Title: LOC107959805 (procollagen-proline 4-dioxygenase), Gossypium hirsutum

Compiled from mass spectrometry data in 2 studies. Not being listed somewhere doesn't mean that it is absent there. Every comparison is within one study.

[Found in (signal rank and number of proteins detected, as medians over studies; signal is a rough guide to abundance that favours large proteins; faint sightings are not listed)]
- mature pollen [#920 of 4400 (1 study)]
- pollen [#470 of 810 (1 study)]
- pollen, binucleate microspore stage [#2900 of 4500 (1 study)]